Title: H1-2 Histone H2B, Sus scrofa

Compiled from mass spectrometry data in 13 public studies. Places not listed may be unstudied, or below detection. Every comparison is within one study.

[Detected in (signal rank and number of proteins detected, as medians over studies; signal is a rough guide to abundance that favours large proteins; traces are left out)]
  lung | #9 of 920 (1 study)
  granulosa cells | #25 of 3100 (1 study)
  pancreas | #47 of 6500 (2 studies, 13 to 81)
  liver | #37 of 1900 (1 study)
  airway leukocytes | #69 of 2400 (1 study)
  fermented sausage (Sus scrofa with Lactococcus lactis) | #81 of 1900 (1 study)
  pituitary gland | #170 of 6400 (1 study)
  lung | #140 of 4200 (2 studies, 5 to 280)
  lung upper lobe | #350 of 2900 (1 study)
  lung lower lobe | #440 of 3200 (1 study)
  anterior pituitary cells | #860 of 6400 (1 study)
  heart left ventricle | #820 of 1300 (1 study)

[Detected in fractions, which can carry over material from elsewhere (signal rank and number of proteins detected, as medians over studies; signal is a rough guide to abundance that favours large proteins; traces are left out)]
  seminal plasma, extracellular vesicles | #460 of 1700 (1 study)